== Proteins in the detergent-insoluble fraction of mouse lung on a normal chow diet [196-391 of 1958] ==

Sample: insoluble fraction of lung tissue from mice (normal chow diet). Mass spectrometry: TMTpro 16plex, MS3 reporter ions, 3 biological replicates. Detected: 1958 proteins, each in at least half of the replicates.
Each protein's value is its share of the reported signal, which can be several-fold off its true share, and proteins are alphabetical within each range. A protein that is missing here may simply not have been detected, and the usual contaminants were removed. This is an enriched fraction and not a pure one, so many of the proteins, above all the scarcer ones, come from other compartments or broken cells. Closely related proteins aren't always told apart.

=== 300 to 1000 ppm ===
Acadl; Acly; Actr3; Adh1; Ak3; Akap12; Akap5; Akr1b1; Aldh6a1; Ank1; Anp32a/Anp32c; Anxa11; Ap2b1; Apoa2; Apoa4.
Aqp1; Arf1/Arf3; Arhgap1; Atp1a1; Atp2a2; Atp5pd; Blvrb; Ca1; Cald1; Calu; Cand1; Canx; Cap1; Capza2; Cav2.
Cct2; Cdh5; Ces1c; Cgn; Ckap4; Ckb; Clic4; Clu; Cndp2; Cnn1; Cnn2; Col1a2; Coro1c; Cox4i1; Cox5b.
Cp; Crip1; Csrp1; Ctnnd1; Cyb5a; Cyb5r3; Cyp2f2; Cyp4b1; Dag1; Dctn2; Dld; Dstn; Eif5a; Enpep; Epb41l2.
Esyt1; Etfa; Fermt2; Fgg; Fh; Fhl1; Flot2; Fmo1; Fn1; Fth1; Gatd3; Gc; Gdi2; Glod4; Glud1.
Gnai2; Gnb1; Got2; Gsta3; Gstm2; Gstp1/Gstp2; H1-4; H1-5; Hmga1; Hmgb1; Hmgb2; Hnrnpa0; Hnrnpa3; Hnrnpk; Hnrnpu.
Hpx; Hsd11b1; Hspa4; Hspa9; Idh1; Idh2; Ighm; Igkc; Ilk; Itga1; Jup; Kif5b; Kng1; Kpnb1; Lama4.
Lama5; Lamb1; Ldha; Ldhb; Lgals1; Lgals3; Lmnb2; Lmo7; Lta4h; Ltf; Macroh2a1; Maob; Map4; Marcks; Mdh1.
Mprip; Mtco2; Myl4; Myl7; Mylk; Myzap; Ngp; Niban2; Nid2; Nme1; Npm1; Ogdh; Ogn; P03987 (Ig gamma-3 chain C region); Pabpc1.
Park7; Parva; Pdia4; Pebp1; Pgam1; Pgd; Phb1; Ppib; Ppl; Ppp2r1a; Prdx5; Prelp; Prep; Prkar2a; Psme1.
Ptms; Rab11b/Rab11a; Rab1a; Rab7a; Rap1a; Rpl10a; Rpl6; Rplp0; Rplp2; Rpn1; Rps10; Rps2; Rsu1; S100a11; S100a13.
Samhd1; Scp2; Serpina1b; Serpinb6; Serpinb9; Sfn; Slco2a1; Sod2; Sorbs3; Sri; Stip1; Syncrip; Tjp2; Tmt1a; Tpm2.
Tpm3-rs7; Tpm4; Tspan8; Ttr; Tubb2a/Tubb2b; Txndc5; Uqcrc2; Vat1; Vdac2; Vdac3; Wdr1; Xdh; Ywhab; Ywhag; Ywhah.
Zyx.